## Manganese exposure in a Bacillus subtilis yqgC mutant: polar metabolites, negative mode

This comparison uses a Bacillus subtilis strain lacking yqgC, a gene of unknown function that is co-transcribed with sodA, which encodes the manganese superoxide dismutase. Cells were grown in LB and exposed to 0.15 mM manganese chloride for an hour, then compared with untreated cells of the same strain. The study asks how this operon helps the cell survive excess manganese, which can replace magnesium in sensitive enzymes.

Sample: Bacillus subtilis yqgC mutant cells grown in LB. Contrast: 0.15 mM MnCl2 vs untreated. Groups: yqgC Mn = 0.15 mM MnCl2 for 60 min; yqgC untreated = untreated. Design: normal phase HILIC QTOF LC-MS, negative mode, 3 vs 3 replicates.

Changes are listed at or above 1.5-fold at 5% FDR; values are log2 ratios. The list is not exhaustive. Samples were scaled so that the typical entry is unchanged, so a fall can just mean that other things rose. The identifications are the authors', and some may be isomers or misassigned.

Of 68 compounds compared, 9 were higher and 8 lower in “yqgC Mn” than in “yqgC untreated”.

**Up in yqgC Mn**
Phenylpyruvic acid [+2.7]
Homovanillic acid [+2.7]
Glutamine [+1.4]
Galactonic acid [+1.0]
Isopropylmalic acid [+0.9]
6-Phosphoglucono-1,5-lactone [+0.8]
Homocitric acid [+0.7]
Methylcitric acid [+0.7]
AICAR [+0.6]

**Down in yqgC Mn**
Galactitol [-1.7]
Mannitol [-1.7]
Sedoheptulose 7-phosphate [-1.5]
Aspartate 4-semialdehyde [-1.4]
Hexose phosphate [-1.3]
Alanyl-alanine [-0.9]
N-Acetyl-2,4-diaminobutanoic acid [-0.9]
Alanine [-0.7]

Phenylpyruvate and homovanillate rise the most, about 6- to 7-fold, which points to a disturbance around aromatic metabolism. Mannitol and galactitol have the same mass and fall by the same 3.4-fold, so they probably represent a single signal that cannot be assigned to either sugar alcohol.